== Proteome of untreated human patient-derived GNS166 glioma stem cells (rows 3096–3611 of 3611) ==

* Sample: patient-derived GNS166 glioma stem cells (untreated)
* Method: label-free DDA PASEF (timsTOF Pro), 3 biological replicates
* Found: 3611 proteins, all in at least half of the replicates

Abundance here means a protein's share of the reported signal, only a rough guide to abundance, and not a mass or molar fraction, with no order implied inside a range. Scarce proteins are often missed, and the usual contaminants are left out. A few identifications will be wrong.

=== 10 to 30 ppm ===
symbol,name
ABHD14B,Putative protein-lysine deacylase ABHD14B
ADD2,Beta-adducin
AKAP17A,A-kinase anchor protein 17A
ALG2,"Alpha-1,3/1,6-mannosyltransferase ALG2"
ANAPC1,Anaphase-promoting complex subunit 1
ANKMY2,Ankyrin repeat and MYND domain-containing protein 2
ANKRD17,Ankyrin repeat domain-containing protein 17
ARFGAP2,ADP-ribosylation factor GTPase-activating protein 2
ARFGEF1,Brefeldin A-inhibited guanine nucleotide-exchange protein 1
ARHGAP17,Rho GTPase-activating protein 17
ARHGAP21,Rho GTPase-activating protein 21
ARL6IP4,ADP-ribosylation factor-like protein 6-interacting protein 4
ARMC8,Armadillo repeat-containing protein 8
ASCC2,Activating signal cointegrator 1 complex subunit 2
ATF7IP,Activating transcription factor 7-interacting protein 1
ATP5PF,"ATP synthase peripheral stalk subunit F6, mitochondrial"
ATR,Serine/threonine-protein kinase ATR
B4GALT1,"Beta-1,4-galactosyltransferase 1"
BCAP29,B-cell receptor-associated protein 29
BCAR1,Breast cancer anti-estrogen resistance protein 1
BIRC6,Dual E2 ubiquitin-conjugating enzyme/E3 ubiquitin-protein ligase BIRC6
BMP2K,BMP-2-inducible protein kinase
C11orf68,UPF0696 protein C11orf68
CADM4,Cell adhesion molecule 4
CBS,Cystathionine beta-synthase
CC2D1B,Coiled-coil and C2 domain-containing protein 1B
CCDC93,Coiled-coil domain-containing protein 93
CCNK,Cyclin-K
CD2BP2,CD2 antigen cytoplasmic tail-binding protein 2
CDC42EP3,Cdc42 effector protein 3
CDCA2,Cell division cycle-associated protein 2
CDIPT,CDP-diacylglycerol--inositol 3-phosphatidyltransferase
CDK12,Cyclin-dependent kinase 12
CDK16,Cyclin-dependent kinase 16
CELF2,CUGBP Elav-like family member 2
CEP43,Centrosomal protein 43
CFAP20,Cilia- and flagella-associated protein 20
CHCHD4,Mitochondrial intermembrane space import and assembly protein 40
CHD1,Chromodomain-helicase-DNA-binding protein 1
CHD2,Chromodomain-helicase-DNA-binding protein 2
CHST3,Carbohydrate sulfotransferase 3
CLCC1,Chloride channel CLIC-like protein 1
CLDND1,Claudin domain-containing protein 1
CLU,Clusterin
COG2,Conserved oligomeric Golgi complex subunit 2
CSNK1G3,Casein kinase I isoform gamma-3
CSRP1,Cysteine and glycine-rich protein 1
CTBP2,C-terminal-binding protein 2
CUSTOS,Protein CUSTOS
CYB5A,Cytochrome b5
DAPK3,Death-associated protein kinase 3
DBT,"Lipoamide acyltransferase component of branched-chain alpha-keto acid dehydrogenase complex, mitochondrial"
DGKA,Diacylglycerol kinase alpha
DIAPH3,Protein diaphanous homolog 3
DMAP1,DNA methyltransferase 1-associated protein 1
DNAJC3,DnaJ homolog subfamily C member 3
DNAJC6,Auxilin
DRG2,Developmentally-regulated GTP-binding protein 2
DYNLRB1,Dynein light chain roadblock-type 1
ECHDC1,Ethylmalonyl-CoA decarboxylase
EHMT1,Histone-lysine N-methyltransferase EHMT1
ENC1,Ectoderm-neural cortex protein 1
EPB41,Protein 4.1
EPB41L5,Band 4.1-like protein 5
ERCC6L,DNA excision repair protein ERCC-6-like
ERLIN1,Erlin-1
F11R,Junctional adhesion molecule A
FARP1,"FERM, ARHGEF and pleckstrin domain-containing protein 1"
FOXK2,Forkhead box protein K2
FOXO3,Forkhead box protein O3
G6PC3,Glucose-6-phosphatase 3
GAA,Lysosomal alpha-glucosidase
GALE,UDP-glucose 4-epimerase
GGCT,Gamma-glutamylcyclotransferase
GIPC3,PDZ domain-containing protein GIPC3
GLUL,Glutamine synthetase
GNA12,Guanine nucleotide-binding protein subunit alpha-12
GNB4,Guanine nucleotide-binding protein subunit beta-4
GOLGA7,Golgin subfamily A member 7
GOLPH3,Golgi phosphoprotein 3
GPC6,Glypican-6
GPR180,Integral membrane protein GPR180
GSTM1,Glutathione S-transferase Mu 1
GTF2F2,General transcription factor IIF subunit 2
GTF2H1,General transcription factor IIH subunit 1
GTF3C2,General transcription factor 3C polypeptide 2
GTPBP2,GTP-binding protein 2
H1-0,Histone H1.0
HAX1,HCLS1-associated protein X-1
HDAC3,Histone deacetylase 3
HDHD2,Haloacid dehalogenase-like hydrolase domain-containing protein 2
HELZ2,3'-5' exoribonuclease HELZ2
IFRD1,Interferon-related developmental regulator 1
IFT27,Intraflagellar transport protein 27 homolog
INCENP,Inner centromere protein
IPO13,Importin-13
ITGA7,Integrin alpha-7
ITM2B,Integral membrane protein 2B
JPT1,Jupiter microtubule associated homolog 1
KDM2A,Lysine-specific demethylase 2A
KIF20A,Kinesin-like protein KIF20A
KNSTRN,Small kinetochore-associated protein
KTI12,Protein KTI12 homolog
L2HGDH,"L-2-hydroxyglutarate dehydrogenase, mitochondrial"
LANCL2,LanC-like protein 2
LIPA,Lysosomal acid lipase/cholesteryl ester hydrolase
LRCH1,Leucine-rich repeat and calponin homology domain-containing protein 1
LRCH2,Leucine-rich repeat and calponin homology domain-containing protein 2
LRIF1,Ligand-dependent nuclear receptor-interacting factor 1
LRRC1,Leucine-rich repeat-containing protein 1
LRRC8C,Volume-regulated anion channel subunit LRRC8C
LRRFIP2,Leucine-rich repeat flightless-interacting protein 2
LTN1,E3 ubiquitin-protein ligase listerin
MAPK3,Mitogen-activated protein kinase 3
MARS2,"Methionine--tRNA ligase, mitochondrial"
MCAT,"Malonyl-CoA-acyl carrier protein transacylase, mitochondrial"
MCFD2,Multiple coagulation factor deficiency protein 2
MED15,Mediator of RNA polymerase II transcription subunit 15
MED27,Mediator of RNA polymerase II transcription subunit 27
METAP1,Methionine aminopeptidase 1
MIA3,Transport and Golgi organization protein 1 homolog
MIPEP,Mitochondrial intermediate peptidase
MMTAG2,Multiple myeloma tumor-associated protein 2
MPDZ,Multiple PDZ domain protein
MPRIP,Myosin phosphatase Rho-interacting protein
MRPL13,Large ribosomal subunit protein uL13m
MRPL2,Large ribosomal subunit protein uL2m
MRPL43,Large ribosomal subunit protein mL43
MRPS24,Small ribosomal subunit protein uS3m
MTA3,Metastasis-associated protein MTA3
MTMR6,"Phosphatidylinositol-3,5-bisphosphate 3-phosphatase MTMR6"
MTX3,Metaxin-3
NBN,Nibrin
NCOR2,Nuclear receptor corepressor 2
NDUFB5,"NADH dehydrogenase [ubiquinone] 1 beta subcomplex subunit 5, mitochondrial"
NDUFB7,NADH dehydrogenase [ubiquinone] 1 beta subcomplex subunit 7
NECTIN2,Nectin-2
NEDD1,Protein NEDD1
NENF,Neudesin
NIP7,60S ribosome subunit biogenesis protein NIP7 homolog
NIPBL,Nipped-B-like protein
NOP16,Nucleolar protein 16
NR3C1,Glucocorticoid receptor
NSUN5,28S rRNA (cytosine-C(5))-methyltransferase
NUCB1,Nucleobindin-1
NUP54,Nucleoporin p54
NUP62,Nuclear pore glycoprotein p62
OTUD6B,Deubiquitinase OTUD6B
PARD6B,Partitioning defective 6 homolog beta
PCDH17,Protocadherin-17
PCK2,"Phosphoenolpyruvate carboxykinase [GTP], mitochondrial"
PFDN4,Prefoldin subunit 4
PFKFB3,"6-phosphofructo-2-kinase/fructose-2,6-bisphosphatase 3"
PHLDB1,Pleckstrin homology-like domain family B member 1
PIH1D1,PIH1 domain-containing protein 1
PIK3CD,"Phosphatidylinositol 4,5-bisphosphate 3-kinase catalytic subunit delta isoform"
PIN1,Peptidyl-prolyl cis-trans isomerase NIMA-interacting 1
PIN4,Peptidyl-prolyl cis-trans isomerase NIMA-interacting 4
PKN1,Serine/threonine-protein kinase N1
PLPBP,Pyridoxal phosphate homeostasis protein
PLXNA3,Plexin-A3
PNPO,Pyridoxine-5'-phosphate oxidase
POLR1G,DNA-directed RNA polymerase I subunit RPA34
POU2F1,"POU domain, class 2, transcription factor 1"
PPP1CC,Serine/threonine-protein phosphatase PP1-gamma catalytic subunit
PPP1R8,Nuclear inhibitor of protein phosphatase 1
PPP1R9B,Neurabin-2
PRKAA2,5'-AMP-activated protein kinase catalytic subunit alpha-2
PRPS1,Ribose-phosphate pyrophosphokinase 1
PTMA,Prothymosin alpha
PYM1,Partner of Y14 and mago
RAB2B,Ras-related protein Rab-2B
RAB31,Ras-related protein Rab-31
RAB43,Ras-related protein Rab-43
RALB,Ras-related protein Ral-B
RANBP6,Ran-binding protein 6
RBFOX2,RNA binding protein fox-1 homolog 2
RCOR3,REST corepressor 3
REXO4,RNA exonuclease 4
RFX3,Transcription factor RFX3
RPRD2,Regulation of nuclear pre-mRNA domain-containing protein 2
RSF1,Remodeling and spacing factor 1
RTCA,RNA 3'-terminal phosphate cyclase
SAP18,Histone deacetylase complex subunit SAP18
SAP30BP,SAP30-binding protein
SAR1A,Small COPII coat GTPase SAR1A
SCAF1,"Splicing factor, arginine/serine-rich 19"
SCAF11,Protein SCAF11
SCD,Stearoyl-CoA desaturase
SEC14L1,SEC14-like protein 1
SEL1L,Protein sel-1 homolog 1
SERINC1,Serine incorporator 1
SF3B5,Splicing factor 3B subunit 5
SGTB,Small glutamine-rich tetratricopeptide repeat-containing protein beta
SKP1,S-phase kinase-associated protein 1
SLC33A1,Acetyl-coenzyme A transporter 1
SLC5A3,Sodium/myo-inositol cotransporter
SLC6A6,Sodium- and chloride-dependent taurine transporter
SLX9,Ribosome biogenesis protein SLX9 homolog
SMG8,Nonsense-mediated mRNA decay factor SMG8
SMIM12,Small integral membrane protein 12
SOX3,Transcription factor SOX-3
SPP1,Osteopontin
SPRY4,Protein sprouty homolog 4
SQOR,"Sulfide:quinone oxidoreductase, mitochondrial"
SRP9,Signal recognition particle 9 kDa protein
STAMBP,STAM-binding protein
STX6,Syntaxin-6
STX7,Syntaxin-7
SYNE3,Nesprin-3
SYNJ2BP,Synaptojanin-2-binding protein
TADA2B,Transcriptional adapter 2-beta
TAF6,Transcription initiation factor TFIID subunit 6
TANC1,Protein TANC1
TAOK1,Serine/threonine-protein kinase TAO1
TBC1D23,TBC1 domain family member 23
TCAF1,TRPM8 channel-associated factor 1
TGFB2,Transforming growth factor beta-2 proprotein
TIMM13,Mitochondrial import inner membrane translocase subunit Tim13
TIMM8A,Mitochondrial import inner membrane translocase subunit Tim8 A
TLE1,Transducin-like enhancer protein 1
TMEM41B,Transmembrane protein 41B
TNFRSF12A,Tumor necrosis factor receptor superfamily member 12A
TNIK,TRAF2 and NCK-interacting protein kinase
TOM1L2,TOM1-like protein 2
TRAF2,TNF receptor-associated factor 2
TRAPPC9,Trafficking protein particle complex subunit 9
TRIM32,E3 ubiquitin-protein ligase TRIM32
TULP3,Tubby-related protein 3
TXLNG,Gamma-taxilin
UBE2E3,Ubiquitin-conjugating enzyme E2 E3
UBE2V2,Ubiquitin-conjugating enzyme E2 variant 2
UBQLN2,Ubiquilin-2
URB1,Nucleolar pre-ribosomal-associated protein 1
UTP11,Probable U3 small nucleolar RNA-associated protein 11
VAMP7,Vesicle-associated membrane protein 7
VKORC1L1,Vitamin K epoxide reductase complex subunit 1-like protein 1
VLDLR,Very low-density lipoprotein receptor
VPS11,Vacuolar protein sorting-associated protein 11 homolog
VPS26B,Vacuolar protein sorting-associated protein 26B
WDR26,WD repeat-containing protein 26
WDR7,WD repeat-containing protein 7
WLS,Protein wntless homolog
WNK1,Serine/threonine-protein kinase WNK1
WRAP73,WD repeat-containing protein WRAP73
XXYLT1,Xyloside xylosyltransferase 1
YIF1A,Protein YIF1A
YIF1B,Protein YIF1B
ZC3HC1,Zinc finger C3HC-type protein 1
ZDHHC5,Palmitoyltransferase ZDHHC5
ZMYND8,MYND-type zinc finger-containing chromatin reader ZMYND8

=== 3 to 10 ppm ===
symbol,protein
ABAT,"4-aminobutyrate aminotransferase, mitochondrial"
ABI2,Abl interactor 2
ACBD6,Acyl-CoA-binding domain-containing protein 6
ADAM15,Disintegrin and metalloproteinase domain-containing protein 15
AFAP1,Actin filament-associated protein 1
AFG2A,ATPase family gene 2 protein homolog A
AGA,N(4)-(beta-N-acetylglucosaminyl)-L-asparaginase
AGO1,Protein argonaute-1
AK4,"Adenylate kinase 4, mitochondrial"
AKAP12,A-kinase anchor protein 12
ALDH3A1,"Aldehyde dehydrogenase, dimeric NADP-preferring"
ANAPC5,Anaphase-promoting complex subunit 5
ANK2,Ankyrin-2
ANKZF1,tRNA endonuclease ANKZF1
ANXA3,Annexin A3
APPL2,DCC-interacting protein 13-beta
ARFGEF2,Brefeldin A-inhibited guanine nucleotide-exchange protein 2
ARHGAP12,Rho GTPase-activating protein 12
ARHGEF10,Rho guanine nucleotide exchange factor 10
ARID1B,AT-rich interactive domain-containing protein 1B
ARIH2,E3 ubiquitin-protein ligase ARIH2
ARL6,ADP-ribosylation factor-like protein 6
ARPC5L,Actin-related protein 2/3 complex subunit 5-like protein
ASMTL,Probable bifunctional dTTP/UTP pyrophosphatase/methyltransferase protein
ATM,Serine-protein kinase ATM
ATPAF2,ATP synthase mitochondrial F1 complex assembly factor 2
B4GALNT1,"Beta-1,4 N-acetylgalactosaminyltransferase 1"
BAG5,BAG family molecular chaperone regulator 5
BAZ2A,Bromodomain adjacent to zinc finger domain protein 2A
BCAT1,"Branched-chain-amino-acid aminotransferase, cytosolic"
CA2,Carbonic anhydrase 2
CASKIN2,Caskin-2
CBR4,3-oxoacyl-[acyl-carrier-protein] reductase
CBX4,E3 SUMO-protein ligase CBX4
CCDC43,Coiled-coil domain-containing protein 43
CCDC50,Coiled-coil domain-containing protein 50
CCDC6,Coiled-coil domain-containing protein 6
CCDC88A,Girdin
CCN2,CCN family member 2
CCND3,G1/S-specific cyclin-D3
CDC34,Ubiquitin-conjugating enzyme E2 R1
CDCA8,Borealin
CDYL,Chromodomain Y-like protein
CGGBP1,CGG triplet repeat-binding protein 1
CHM,Rab proteins geranylgeranyltransferase component A 1
CNTN1,Contactin-1
COQ5,"2-methoxy-6-polyprenyl-1,4-benzoquinol methylase, mitochondrial"
COTL1,Coactosin-like protein
CPSF4,Cleavage and polyadenylation specificity factor subunit 4
CRK,Adapter molecule crk
DCUN1D5,DCN1-like protein 5
DDAH2,Putative hydrolase DDAH2
DDB2,DNA damage-binding protein 2
DDX10,Probable ATP-dependent RNA helicase DDX10
DENND2A,DENN domain-containing protein 2A
DHRS1,Dehydrogenase/reductase SDR family member 1
DMXL1,DmX-like protein 1
DOHH,Deoxyhypusine hydroxylase
EFNB2,Ephrin-B2
EHMT2,Histone-lysine N-methyltransferase EHMT2
EIF4H,Eukaryotic translation initiation factor 4H
ELAVL3,ELAV-like protein 3
EPHB2,Ephrin type-B receptor 2
EPPK1,Epiplakin
ERBB2,Receptor tyrosine-protein kinase erbB-2
ERC1,ELKS/Rab6-interacting/CAST family member 1
ERO1B,ERO1-like protein beta
FAM111B,Serine protease FAM111B
FHOD1,FH1/FH2 domain-containing protein 1
FNBP1L,Formin-binding protein 1-like
FOXK1,Forkhead box protein K1
FTL,Ferritin light chain
FYN,Tyrosine-protein kinase Fyn
GALK1,Galactokinase
GALNT1,Polypeptide N-acetylgalactosaminyltransferase 1
GCA,Grancalcin
GCFC2,Intron Large complex component GCFC2
GDE1,Glycerophosphodiester phosphodiesterase 1
GMPPA,Mannose-1-phosphate guanylyltransferase regulatory subunit alpha
GNAI1,Guanine nucleotide-binding protein G(i) subunit alpha-1
GRB10,Growth factor receptor-bound protein 10
GXYLT1,Glucoside xylosyltransferase 1
HERC2,E3 ubiquitin-protein ligase HERC2
HGS,Hepatocyte growth factor-regulated tyrosine kinase substrate
HMGCR,3-hydroxy-3-methylglutaryl-coenzyme A reductase
HRAS,GTPase HRas
HSPA2,Heat shock-related 70 kDa protein 2
HYCC1,Hyccin
IGSF3,Immunoglobulin superfamily member 3
INPP5K,Inositol polyphosphate 5-phosphatase K
INTS9,Integrator complex subunit 9
ITPR2,"Inositol 1,4,5-trisphosphate-gated calcium channel ITPR2"
ITPRID2,Protein ITPRID2
IVD,"Isovaleryl-CoA dehydrogenase, mitochondrial"
JAG1,Protein jagged-1
KCTD4,BTB/POZ domain-containing protein KCTD4
KIF15,Kinesin-like protein KIF15
KIF1A,Kinesin-like protein KIF1A
KIF1B,Kinesin-like protein KIF1B
KIF20B,Kinesin-like protein KIF20B
KRAS,GTPase KRas
LRP1,Prolow-density lipoprotein receptor-related protein 1
LSM8,U6 snRNA-associated Sm-like protein LSm8
LYPLAL1,Lysophospholipase-like protein 1
MAN1A2,"Mannosyl-oligosaccharide 1,2-alpha-mannosidase IB"
MANBA,Beta-mannosidase
MAP2,Microtubule-associated protein 2
MAPRE2,Microtubule-associated protein RP/EB family member 2
MAPRE3,Microtubule-associated protein RP/EB family member 3
MARK2,Serine/threonine-protein kinase MARK2
MARK3,MAP/microtubule affinity-regulating kinase 3
MBLAC2,Acyl-coenzyme A thioesterase MBLAC2
MED1,Mediator of RNA polymerase II transcription subunit 1
MED8,Mediator of RNA polymerase II transcription subunit 8
MGMT,Methylated-DNA--protein-cysteine methyltransferase
MICAL3,[F-actin]-monooxygenase MICAL3
MICU1,"Calcium uptake protein 1, mitochondrial"
MINK1,Misshapen-like kinase 1
MINPP1,Multiple inositol polyphosphate phosphatase 1
MMAB,Corrinoid adenosyltransferase MMAB
MPV17L2,Mpv17-like protein 2
MRM3,"rRNA methyltransferase 3, mitochondrial"
MRPL19,Large ribosomal subunit protein bL19m
MRPS26,Small ribosomal subunit protein mS26
NAT1,Arylamine N-acetyltransferase 1
NDUFA5,NADH dehydrogenase [ubiquinone] 1 alpha subcomplex subunit 5
NEK6,Serine/threonine-protein kinase Nek6
NEMP1,Nuclear envelope integral membrane protein 1
NFKB1,Nuclear factor NF-kappa-B p105 subunit
NFS1,Cysteine desulfurase
NGFR,Tumor necrosis factor receptor superfamily member 16
NHS,Actin remodeling regulator NHS
NME7,Nucleoside diphosphate kinase homolog 7
NOP9,Nucleolar protein 9
NTM,Neurotrimin
NUDT16L1,Tudor-interacting repair regulator protein
NUP37,Nucleoporin Nup37
OGFOD1,Prolyl 3-hydroxylase OGFOD1
OVCA2,Esterase OVCA2
PCNP,PEST proteolytic signal-containing nuclear protein
PEG10,Retrotransposon-derived protein PEG10
PHF14,PHD finger protein 14
PI4K2B,Phosphatidylinositol 4-kinase type 2-beta
PIP5K1A,Phosphatidylinositol 4-phosphate 5-kinase type-1 alpha
PLA2G15,Lysosomal phospholipase A and acyltransferase
PLXNA1,Plexin-A1
PLXND1,Plexin-D1
POFUT2,GDP-fucose protein O-fucosyltransferase 2
POLD3,DNA polymerase delta subunit 3
POM121C,Nuclear envelope pore membrane protein POM 121C
PPIC,Peptidyl-prolyl cis-trans isomerase C
PPIE,Peptidyl-prolyl cis-trans isomerase E
PPM1A,Protein phosphatase 1A
PPP2CB,Serine/threonine-protein phosphatase 2A catalytic subunit beta isoform
PRC1,Protein regulator of cytokinesis 1
PREPL,Prolyl endopeptidase-like
PRKACB,cAMP-dependent protein kinase catalytic subunit beta
PRKAR2B,cAMP-dependent protein kinase type II-beta regulatory subunit
PRPF38A,Pre-mRNA-splicing factor 38A
PTPN2,Tyrosine-protein phosphatase non-receptor type 2
PTPN9,Tyrosine-protein phosphatase non-receptor type 9
PYGM,"Glycogen phosphorylase, muscle form"
Q6ZSR9,Uncharacterized protein FLJ45252
QTRT1,Queuine tRNA-ribosyltransferase catalytic subunit 1
RAB29,Ras-related protein Rab-7L1
RAB4B,Ras-related protein Rab-4B
RAB9B,Ras-related protein Rab-9B
RALGAPA2,Ral GTPase-activating protein subunit alpha-2
RBBP6,E3 ubiquitin-protein ligase RBBP6
RBM15B,Putative RNA-binding protein 15B
RBM6,RNA-binding protein 6
RBMXL1,"RNA binding motif protein, X-linked-like-1"
RNF114,E3 ubiquitin-protein ligase RNF114
RNF213,E3 ubiquitin-protein ligase RNF213
RNF40,E3 ubiquitin-protein ligase BRE1B
ROCK1,Rho-associated protein kinase 1
RPAP1,RNA polymerase II-associated protein 1
RPP38,Ribonuclease P protein subunit p38
RPS6KA1,Ribosomal protein S6 kinase alpha-1
SCAF8,SR-related and CTD-associated factor 8
SDK1,Protein sidekick-1
SEPTIN10,Septin-10
SEPTIN8,Septin-8
SERPINB8,Serpin B8
SHPK,Sedoheptulokinase
SLC12A7,Solute carrier family 12 member 7
SMARCB1,SWI/SNF-related matrix-associated actin-dependent regulator of chromatin subfamily B member 1
SMARCD1,SWI/SNF-related matrix-associated actin-dependent regulator of chromatin subfamily D member 1
SMDT1,"Essential MCU regulator, mitochondrial"
SMYD3,Histone-lysine N-methyltransferase SMYD3
SNX12,Sorting nexin-12
SP100,Nuclear autoantigen Sp-100
SPAG5,Sperm-associated antigen 5
SPEN,Msx2-interacting protein
SPTLC2,Serine palmitoyltransferase 2
SSU72,RNA polymerase II subunit A C-terminal domain phosphatase SSU72
STK4,Serine/threonine-protein kinase 4
STUB1,E3 ubiquitin-protein ligase CHIP
STX18,Syntaxin-18
SV2A,Synaptic vesicle glycoprotein 2A
TBC1D9B,TBC1 domain family member 9B
TGFBR1,TGF-beta receptor type-1
THBS1,Thrombospondin-1
THOC6,THO complex subunit 6
THUMPD3,tRNA (guanine(6)-N(2))-methyltransferase THUMP3
TLN2,Talin-2
TM9SF1,Transmembrane 9 superfamily member 1
TMEM30A,Cell cycle control protein 50A
TMT1B,Thiol S-methyltransferase TMT1B
TOLLIP,Toll-interacting protein
TRAPPC4,Trafficking protein particle complex subunit 4
TRIM26,Tripartite motif-containing protein 26
TRIP10,Cdc42-interacting protein 4
TRIP11,Thyroid receptor-interacting protein 11
TRNT1,"CCA tRNA nucleotidyltransferase 1, mitochondrial"
TRUB2,"Pseudouridylate synthase TRUB2, mitochondrial"
TTI2,TELO2-interacting protein 2
TWNK,Twinkle mtDNA helicase
TXN2,"Thioredoxin, mitochondrial"
TXNDC17,Thioredoxin domain-containing protein 17
TXNRD2,"Thioredoxin reductase 2, mitochondrial"
UAP1L1,UDP-N-acetylhexosamine pyrophosphorylase-like protein 1
UCKL1,Uridine-cytidine kinase-like 1
UGT8,2-hydroxyacylsphingosine 1-beta-galactosyltransferase
VIRMA,Protein virilizer homolog
VPS26C,Vacuolar protein sorting-associated protein 26C
VPS33B,Vacuolar protein sorting-associated protein 33B
VPS41,Vacuolar protein sorting-associated protein 41 homolog
WASHC2A,WASH complex subunit 2A
WDHD1,WD repeat and HMG-box DNA-binding protein 1
WDR48,WD repeat-containing protein 48
WIZ,Protein Wiz
WRAP53,Telomerase Cajal body protein 1
YAP1,Transcriptional coactivator YAP1
YLPM1,YLP motif-containing protein 1
ZMYM3,Zinc finger MYM-type protein 3
ZNF66,Zinc finger protein 66
ZNF787,Zinc finger protein 787

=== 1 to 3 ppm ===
gene,protein_name
ATP13A3,Polyamine-transporting ATPase 13A3
BLTP3B,Bridge-like lipid transfer protein family member 3B
CDS1,Phosphatidate cytidylyltransferase 1
CHML,Rab proteins geranylgeranyltransferase component A 2
DNAJB4,DnaJ homolog subfamily B member 4
DYNLL2,"Dynein light chain 2, cytoplasmic"
ENPP1,Ectonucleotide pyrophosphatase/phosphodiesterase family member 1
FIGNL1,Fidgetin-like protein 1
GHDC,GH3 domain-containing protein
HABP4,Intracellular hyaluronan-binding protein 4
ITPRIP,"Inositol 1,4,5-trisphosphate receptor-interacting protein"
KDM5C,Lysine-specific demethylase 5C
LRRC58,Leucine-rich repeat-containing protein 58
MIOS,GATOR2 complex protein MIOS
NEXN,Nexilin
PGK2,Phosphoglycerate kinase 2
PHF21A,PHD finger protein 21A
PLA2G4A,Cytosolic phospholipase A2
PRKAG2,5'-AMP-activated protein kinase subunit gamma-2
PRSS12,Neurotrypsin
RAB12,Ras-related protein Rab-12
RAB3B,Ras-related protein Rab-3B
SARAF,Store-operated calcium entry-associated regulatory factor
SERPINI1,Neuroserpin
SLC25A15,Mitochondrial ornithine transporter 1
TDRKH,Tudor and KH domain-containing protein
TGM2,Protein-glutamine gamma-glutamyltransferase 2